Proteome of CDX2-high epithelial cells microdissected from human colorectal adenomas without recurrence (1 to 250 of 4767)

FFPE colorectal adenomas with high-grade dysplasia were stained for CDX2, an intestinal transcription factor. Cells with the strongest CDX2 staining were picked by image analysis and cut out by automated laser microdissection, pooling roughly a hundred cells' worth of material per sample. The patients had no further neoplasm in the ten years after removal.

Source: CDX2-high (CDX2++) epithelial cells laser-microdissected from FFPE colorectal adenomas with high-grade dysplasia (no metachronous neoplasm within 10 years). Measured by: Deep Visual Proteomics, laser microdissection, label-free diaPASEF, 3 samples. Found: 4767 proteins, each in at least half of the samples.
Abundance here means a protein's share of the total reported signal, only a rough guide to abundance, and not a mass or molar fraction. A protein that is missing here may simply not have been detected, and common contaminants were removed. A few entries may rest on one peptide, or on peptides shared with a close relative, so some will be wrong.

Histone H2A.Z (H2AZ1) [P0C0S5]: 36000 ppm; Histone H2B type 1-A (H2BC1) [Q96A08]: 24000 ppm; Histone H4 (H4C1) [P62805]: 24000 ppm; Keratin, type I cytoskeletal 18 (KRT18) [P05783]: 19000 ppm; Keratin, type II cytoskeletal 8 (KRT8) [P05787]: 15000 ppm; Actin, cytoplasmic 1 (ACTB) [P60709]: 13000 ppm; Anterior gradient protein 2 homolog (AGR2) [O95994]: 9900 ppm; Keratin, type I cytoskeletal 19 (KRT19) [P08727]: 8900 ppm; Heat shock 70 kDa protein 1A (HSPA1A) [P0DMV8]: 8000 ppm; Protein S100-A6 (S100A6) [P06703]: 7400 ppm; Glyceraldehyde-3-phosphate dehydrogenase (GAPDH) [P04406]: 7000 ppm; Tubulin beta-4B chain (TUBB4B) [P68371]: 6400 ppm; Heat shock protein HSP 90-beta (HSP90AB1) [P08238]: 5800 ppm; Tubulin alpha-1B chain (TUBA1B) [P68363]: 5400 ppm; Creatine kinase B-type (CKB) [P12277]: 5100 ppm; ATP synthase F(1) complex subunit beta, mitochondrial (ATP5F1B) [P06576]: 4500 ppm; Histone H1.4 (H1-4) [P10412]: 4400 ppm; L-lactate dehydrogenase A chain (LDHA) [P00338]: 4300 ppm; Hemoglobin subunit beta (HBB) [P68871]: 4100 ppm.
Tropomyosin alpha-4 chain (TPM4) [P67936]: 4100 ppm; Pyruvate kinase PKM (PKM) [P14618]: 4100 ppm; ATP synthase F(1) complex subunit alpha, mitochondrial (ATP5F1A) [P25705]: 3700 ppm; Protein disulfide-isomerase A3 (PDIA3) [P30101]: 3600 ppm; Peroxiredoxin-5, mitochondrial (PRDX5) [P30044]: 3600 ppm; Cofilin-1 (CFL1) [P23528]: 3600 ppm; Albumin (ALB) [P02768]: 3600 ppm; Heterogeneous nuclear ribonucleoproteins A2/B1 (HNRNPA2B1) [P22626]: 3500 ppm; Fatty acid-binding protein, liver (FABP1) [P07148]: 3400 ppm; Peroxiredoxin-1 (PRDX1) [Q06830]: 3400 ppm; Galectin-4 (LGALS4) [P56470]: 3300 ppm; Heat shock protein family A (Hsp70) member 8 (HSPA8) [E9PN89]: 3300 ppm; Elongation factor Tu, mitochondrial (TUFM) [P49411]: 3200 ppm; Ubiquitin C (UBC) [F5H265]: 3200 ppm; Annexin A2 (ANXA2) [P07355]: 3100 ppm; Heterogeneous nuclear ribonucleoprotein C (HNRNPC) [B4DY08]: 3100 ppm; Endoplasmic reticulum chaperone BiP (HSPA5) [P11021]: 3100 ppm; Fructose-bisphosphate aldolase A (ALDOA) [P04075]: 3000 ppm; Peptidyl-prolyl cis-trans isomerase A (PPIA) [P62937]: 2900 ppm.
Endoplasmin (HSP90B1) [P14625]: 2600 ppm; Vimentin (VIM) [P08670]: 2500 ppm; Prelamin-A/C (LMNA) [P02545]: 2500 ppm; Transgelin-2 (TAGLN2) [P37802]: 2500 ppm; Elongation factor 2 (EEF2) [P13639]: 2500 ppm; Calmodulin 2 (CALM2) [F8WBR5]: 2400 ppm; Histone H1.5 (H1-5) [P16401]: 2400 ppm; Alpha-enolase (ENO1) [P06733]: 2400 ppm; Inorganic pyrophosphatase (PPA1) [Q15181]: 2300 ppm; Tubulin alpha-4A chain (TUBA4A) [P68366]: 2300 ppm; Eukaryotic initiation factor 4A-II (EIF4A2) [Q14240]: 2300 ppm; Cytochrome c oxidase subunit 2 (MT-CO2) [P00403]: 2200 ppm; CALM1 [E7ETZ0]: 2200 ppm; Thioredoxin (TXN) [P10599]: 2200 ppm; Profilin-1 (PFN1) [P07737]: 2200 ppm; Histone H3-7 (H3-7) [Q5TEC6]: 2200 ppm; 14-3-3 protein epsilon (YWHAE) [P62258]: 2200 ppm; Prothymosin alpha (PTMA) [P06454]: 2200 ppm; Triosephosphate isomerase (TPI1) [P60174]: 2100 ppm.
L-lactate dehydrogenase B chain (LDHB) [P07195]: 2100 ppm; Nucleolin (NCL) [P19338]: 2100 ppm; Histone H2B type 2-F (H2BC18) [Q5QNW6]: 2100 ppm; Histone H2B type 1-K (H2BC12) [O60814]: 2000 ppm; Fatty acid-binding protein 5 (FABP5) [Q01469]: 2000 ppm; Sodium/potassium-transporting ATPase subunit alpha-1 (ATP1A1) [P05023]: 1900 ppm; Large ribosomal subunit protein uL23 (RPL23A) [A8MUS3]: 1900 ppm; Chloride intracellular channel protein 1 (CLIC1) [O00299]: 1900 ppm; Sodium/potassium-transporting ATPase subunit beta-1 (ATP1B1) [P05026]: 1800 ppm; Malate dehydrogenase, mitochondrial (MDH2) [P40926]: 1800 ppm; Protein S100-P (S100P) [P25815]: 1800 ppm; Stress-70 protein, mitochondrial (HSPA9) [P38646]: 1800 ppm; Solute carrier family 25 member 3 (SLC25A3) [Q00325]: 1800 ppm; Non-POU domain-containing octamer-binding protein (NONO) [Q15233]: 1700 ppm; Heterogeneous nuclear ribonucleoprotein K (HNRNPK) [P61978]: 1700 ppm; Small ribosomal subunit protein uS2 (RPSA) [P08865]: 1700 ppm; Large ribosomal subunit protein eL15 (RPL15) [P61313]: 1700 ppm; Tubulin beta chain (TUBB) [P07437]: 1700 ppm; HBA2 [G3V1N2]: 1700 ppm.
Histone H2A type 1-B/E (H2AC4) [P04908]: 1600 ppm; Creatine kinase U-type, mitochondrial (CKMT1A) [P12532]: 1600 ppm; 60 kDa heat shock protein, mitochondrial (HSPD1) [P10809]: 1600 ppm; Large ribosomal subunit protein uL1 (RPL10A) [P62906]: 1600 ppm; Sorcin (SRI) [C9J0K6]: 1600 ppm; Serine/arginine-rich splicing factor 4 (SRSF4) [Q08170]: 1600 ppm; Myosin-9 (MYH9) [P35579]: 1600 ppm; Small ribosomal subunit protein RACK1 (RACK1) [D6RHH4]: 1500 ppm; Heterogeneous nuclear ribonucleoprotein U (HNRNPU) [Q00839]: 1500 ppm; Aldehyde dehydrogenase, mitochondrial (ALDH2) [P05091]: 1500 ppm; Heterogeneous nuclear ribonucleoprotein A1 (HNRNPA1) [P09651]: 1500 ppm; Small ribosomal subunit protein uS4 (RPS9) [P46781]: 1500 ppm; 10 kDa heat shock protein, mitochondrial (HSPE1) [P61604]: 1500 ppm; Myosin light polypeptide 6 (MYL6) [P60660]: 1500 ppm; Lamin-B1 (LMNB1) [P20700]: 1500 ppm; Cell adhesion molecule CEACAM5 (CEACAM5) [P06731]: 1400 ppm; Keratin, type I cytoskeletal 20 (KRT20) [P35900]: 1400 ppm; Ras GTPase-activating-like protein IQGAP1 (IQGAP1) [P46940]: 1400 ppm; Cadherin-17 (CDH17) [Q12864]: 1400 ppm.
Large ribosomal subunit protein uL15 (RPL27A) [P46776]: 1400 ppm; Myosin light chain 6B (MYL6B) [P14649]: 1400 ppm; Vacuolar protein sorting-associated protein 37B (VPS37B) [Q9H9H4]: 1400 ppm; Heterogeneous nuclear ribonucleoprotein M (HNRNPM) [P52272]: 1400 ppm; ATP-dependent RNA helicase DDX39A (DDX39A) [O00148]: 1400 ppm; Prohibitin-2 (PHB2) [Q99623]: 1400 ppm; Large ribosomal subunit protein eL6 (RPL6) [Q02878]: 1400 ppm; Peptidyl-prolyl cis-trans isomerase B (PPIB) [P23284]: 1400 ppm; Large ribosomal subunit protein eL18 (RPL18) [Q07020]: 1400 ppm; Small ribosomal subunit protein eS25 (RPS25) [P62851]: 1400 ppm; Galectin-3 (LGALS3) [P17931]: 1400 ppm; Small ribosomal subunit protein uS3 (RPS3) [P23396]: 1400 ppm; Heat shock protein HSP 90-alpha (HSP90AA1) [P07900]: 1300 ppm; Isocitrate dehydrogenase [NADP] cytoplasmic (IDH1) [O75874]: 1300 ppm; Bromo adjacent homology domain-containing 1 protein (BAHD1) [Q8TBE0]: 1300 ppm; Large ribosomal subunit protein eL24 (RPL24) [C9JNW5]: 1300 ppm; Citrate synthase, mitochondrial (CS) [O75390]: 1300 ppm; Methanethiol oxidase (SELENBP1) [Q13228]: 1300 ppm; Serine/arginine-rich splicing factor 3 (SRSF3) [P84103]: 1300 ppm.
Neutral alpha-glucosidase AB (GANAB) [Q14697]: 1300 ppm; Alpha-actinin-4 (ACTN4) [O43707]: 1300 ppm; 14-3-3 protein zeta/delta (YWHAZ) [P63104]: 1300 ppm; ATP synthase peripheral stalk subunit OSCP, mitochondrial (ATP5PO) [P48047]: 1300 ppm; Tubulin alpha-3E chain (TUBA3E) [Q6PEY2]: 1300 ppm; Heterogeneous nuclear ribonucleoprotein Q (SYNCRIP) [O60506]: 1200 ppm; Prohibitin 1 (PHB1) [P35232]: 1200 ppm; GTP-binding nuclear protein Ran (RAN) [P62826]: 1200 ppm; Small ribosomal subunit protein eS6 (RPS6) [P62753]: 1200 ppm; Large ribosomal subunit protein eL13 (RPL13) [P26373]: 1200 ppm; IgGFc-binding protein (FCGBP) [Q9Y6R7]: 1200 ppm; Elongation factor 1-gamma (EEF1G) [P26641]: 1200 ppm; Putative elongation factor 1-alpha-like 3 (EEF1A1P5) [Q5VTE0]: 1200 ppm; Persulfide dioxygenase ETHE1, mitochondrial (ETHE1) [O95571]: 1200 ppm; Dolichyl-diphosphooligosaccharide--protein glycosyltransferase subunit DAD1 (DAD1) [P61803]: 1100 ppm; Beta-actin-like protein 2 (ACTBL2) [Q562R1]: 1100 ppm; Major vault protein (MVP) [Q14764]: 1100 ppm; Probable ATP-dependent RNA helicase DDX5 (DDX5) [P17844]: 1100 ppm; Protein disulfide-isomerase (P4HB) [P07237]: 1100 ppm.
Glucose-6-phosphate isomerase (GPI) [P06744]: 1100 ppm; Ribonuclease inhibitor (RNH1) [P13489]: 1100 ppm; Ubiquitin-conjugating enzyme E2 N (UBE2N) [P61088]: 1100 ppm; Hydroxyacyl-coenzyme A dehydrogenase, mitochondrial (HADH) [Q16836]: 1100 ppm; Polymeric immunoglobulin receptor (PIGR) [P01833]: 1100 ppm; Cytochrome b-c1 complex subunit 1, mitochondrial (UQCRC1) [P31930]: 1100 ppm; Small ribosomal subunit protein uS5 (RPS2) [P15880]: 1100 ppm; Large ribosomal subunit protein eL31 (RPL31) [P62899]: 1100 ppm; Hydroxymethylglutaryl-CoA synthase, mitochondrial (HMGCS2) [P54868]: 1000 ppm; Actin, gamma-enteric smooth muscle (ACTG2) [P63267]: 1000 ppm; ADP/ATP translocase 2 (SLC25A5) [P05141]: 1000 ppm; Malectin (MLEC) [Q14165]: 1000 ppm; Thioredoxin-dependent peroxide reductase, mitochondrial (PRDX3) [P30048]: 1000 ppm; SPTBN1 [A0A087WUZ3]: 1000 ppm; Aspartate aminotransferase, mitochondrial (GOT2) [P00505]: 1000 ppm; ADP-ribosylation factor 1 (ARF1) [P84077]: 990 ppm; Macrophage migration inhibitory factor (MIF) [P14174]: 980 ppm; Large ribosomal subunit protein uL13 (RPL13A) [P40429]: 970 ppm; T-complex protein 1 subunit alpha (TCP1) [P17987]: 950 ppm.
Proliferation-associated protein 2G4 (PA2G4) [Q9UQ80]: 950 ppm; Sulfide:quinone oxidoreductase, mitochondrial (SQOR) [Q9Y6N5]: 940 ppm; Tropomyosin 3 (TPM3) [A0A087WWU8]: 940 ppm; Adenosylhomocysteinase (AHCY) [P23526]: 930 ppm; Transferrin receptor protein 1 (TFRC) [P02786]: 930 ppm; GDP-mannose 4,6 dehydratase (GMDS) [O60547]: 920 ppm; U6 snRNA (guanine-N(2))-methyltransferase THUMPD2 (THUMPD2) [Q9BTF0]: 920 ppm; Actin-related protein 2/3 complex subunit 3 (ARPC3) [O15145]: 920 ppm; T-complex protein 1 subunit epsilon (CCT5) [P48643]: 910 ppm; Proteasome subunit alpha type-4 (PSMA4) [P25789]: 910 ppm; Phosphoglycerate kinase 1 (PGK1) [P00558]: 900 ppm; Small ribosomal subunit protein uS13 (RPS18) [P62269]: 900 ppm; Transitional endoplasmic reticulum ATPase (VCP) [P55072]: 900 ppm; PDZ and LIM domain protein 1 (PDLIM1) [O00151]: 890 ppm; ATPase family gene 2 protein homolog B (AFG2B) [Q9BVQ7]: 870 ppm; Tubulin beta-2A chain (TUBB2A) [Q13885]: 870 ppm; Staphylococcal nuclease domain-containing protein 1 (SND1) [Q7KZF4]: 860 ppm; Desmoplakin (DSP) [P15924]: 850 ppm; Ras-related protein Rab-1A (RAB1A) [P62820]: 850 ppm.
GTP:AMP phosphotransferase AK3, mitochondrial (AK3) [Q9UIJ7]: 850 ppm; Hemoglobin subunit alpha (HBA1) [P69905]: 840 ppm; Small ribosomal subunit protein eS26 (RPS26) [P62854]: 840 ppm; Acyl-protein thioesterase 1 (LYPLA1) [O75608]: 840 ppm; Annexin A4 (ANXA4) [P09525]: 830 ppm; T-complex protein 1 subunit gamma (CCT3) [P49368]: 830 ppm; Large ribosomal subunit protein eL33 (RPL35A) [P18077]: 830 ppm; Adenylate kinase 2, mitochondrial (AK2) [P54819]: 820 ppm; X-ray repair cross-complementing protein 5 (XRCC5) [P13010]: 820 ppm; Small nuclear ribonucleoprotein Sm D3 (SNRPD3) [P62318]: 820 ppm; Immunoglobulin heavy constant alpha 1 (IGHA1) [P01876]: 810 ppm; Serine hydroxymethyltransferase, mitochondrial (SHMT2) [P34897]: 800 ppm; Small ribosomal subunit protein uS9 (RPS16) [P62249]: 800 ppm; Elongation factor 1-delta (EEF1D) [E9PRY8]: 790 ppm; Reticulon-4 (RTN4) [Q9NQC3]: 780 ppm; Electron transfer flavoprotein subunit beta (ETFB) [P38117]: 780 ppm; Protein S100-A10 (S100A10) [P60903]: 780 ppm; Thiosulfate sulfurtransferase (TST) [Q16762]: 780 ppm; T-complex protein 1 subunit theta (CCT8) [P50990]: 770 ppm.
Basigin (BSG) [P35613]: 770 ppm; Transketolase (TKT) [P29401]: 760 ppm; Apoptosis inhibitor 5 (API5) [Q9BZZ5]: 750 ppm; Myosin-14 (MYH14) [Q7Z406]: 740 ppm; Small ribosomal subunit protein uS11 (RPS14) [P62263]: 740 ppm; Peroxisomal multifunctional enzyme type 2 (HSD17B4) [P51659]: 740 ppm; Small ribosomal subunit protein uS8 (RPS15A) [P62244]: 740 ppm; Large ribosomal subunit protein uL30 (RPL7) [P18124]: 740 ppm; Non-selective voltage-gated ion channel VDAC1 (VDAC1) [P21796]: 740 ppm; Eukaryotic translation initiation factor 6 (EIF6) [P56537]: 740 ppm; Malate dehydrogenase, cytoplasmic (MDH1) [P40925]: 730 ppm; Protein SET (SET) [Q01105]: 730 ppm; ATP-dependent RNA helicase A (DHX9) [Q08211]: 720 ppm; Dolichyl-diphosphooligosaccharide--protein glycosyltransferase subunit 1 (RPN1) [P04843]: 720 ppm; Peroxiredoxin-6 (PRDX6) [P30041]: 720 ppm; 2,4-dienoyl-CoA reductase [(3E)-enoyl-CoA-producing], mitochondrial (DECR1) [Q16698]: 720 ppm; N(G),N(G)-dimethylarginine dimethylaminohydrolase 1 (DDAH1) [O94760]: 720 ppm; Far upstream element-binding protein 2 (KHSRP) [Q92945]: 720 ppm; Zinc finger protein 574 (ZNF574) [A0A0C4DFM2]: 720 ppm.
Immunoglobulin kappa variable 3D-11 (IGKV3D-11) [A0A0A0MRZ8]: 720 ppm; Adenine phosphoribosyltransferase (APRT) [P07741]: 710 ppm; Thioredoxin domain-containing protein 5 (TXNDC5) [Q8NBS9]: 710 ppm; Left-right determination factor 2 (LEFTY2) [O00292]: 710 ppm; Clathrin heavy chain 1 (CLTC) [Q00610]: 700 ppm; Protein disulfide-isomerase A6 (PDIA6) [Q15084]: 700 ppm; Eukaryotic initiation factor 4A-III (EIF4A3) [P38919]: 700 ppm; Ras-related protein Rab-11B (RAB11B) [Q15907]: 700 ppm; Leukocyte elastase inhibitor (SERPINB1) [P30740]: 700 ppm; Ras-related C3 botulinum toxin substrate 1 (RAC1) [P63000]: 700 ppm; UV excision repair protein RAD23 homolog B (RAD23B) [P54727]: 690 ppm; Eukaryotic initiation factor 4A-I (EIF4A1) [P60842]: 690 ppm; Solute carrier family 12 member 2 (SLC12A2) [P55011]: 690 ppm; Anterior gradient protein 3 (AGR3) [Q8TD06]: 690 ppm; RNA 2'-O-methyltransferase FBLL1 (FBLL1) [A6NHQ2]: 690 ppm; Small ribosomal subunit protein eS8 (RPS8) [P62241]: 690 ppm; Dolichyl-diphosphooligosaccharide--protein glycosyltransferase 48 kDa subunit (DDOST) [P39656]: 690 ppm; Plectin (PLEC) [Q15149]: 690 ppm; Large ribosomal subunit protein uL11 (RPL12) [P30050]: 680 ppm.
3-ketoacyl-CoA thiolase, mitochondrial (ACAA2) [P42765]: 680 ppm; Transcription intermediary factor 1-beta (TRIM28) [Q13263]: 670 ppm; Protein disulfide-isomerase A4 (PDIA4) [P13667]: 670 ppm; Cytochrome b-c1 complex subunit Rieske, mitochondrial (UQCRFS1) [P47985]: 670 ppm; LIM and SH3 domain protein 1 (LASP1) [Q14847]: 670 ppm; Splicing factor, proline- and glutamine-rich (SFPQ) [P23246]: 670 ppm; Actin-related protein 2 (ACTR2) [P61160]: 670 ppm; Spectrin alpha chain, non-erythrocytic 1 (SPTAN1) [A0A0D9SGF6]: 660 ppm; Coatomer subunit beta' (COPB2) [P35606]: 660 ppm; Actin-related protein 2/3 complex subunit 4 (ARPC4) [P59998]: 660 ppm; Stress-induced-phosphoprotein 1 (STIP1) [P31948]: 660 ppm; Serine/arginine-rich splicing factor 7 (SRSF7) [Q16629]: 650 ppm; Lamin-B2 (LMNB2) [Q03252]: 650 ppm; SRA stem-loop-interacting RNA-binding protein, mitochondrial (SLIRP) [Q9GZT3]: 650 ppm; Beta-enolase (ENO3) [P13929]: 640 ppm; Transmembrane emp24 domain-containing protein 9 (TMED9) [Q9BVK6]: 640 ppm; Nucleophosmin (NPM1) [P06748]: 640 ppm; Serpin B6 (SERPINB6) [P35237]: 630 ppm; Annexin A5 (ANXA5) [P08758]: 630 ppm.
DNA-dependent protein kinase catalytic subunit (PRKDC) [P78527]: 620 ppm; Annexin A3 (ANXA3) [P12429]: 620 ppm; Putative histone H2B type 2-C (H2BC20P) [Q6DN03]: 620 ppm.

Simple-epithelial keratins 8, 18 and 19 rank near the top, together with intestinal epithelial proteins such as AGR2, galectin-4 and FABP1, consistent with colonic epithelium. Glycolytic enzymes including GAPDH, LDHA and PKM are prominent. Some hemoglobin and albumin reach the sample from surrounding tissue.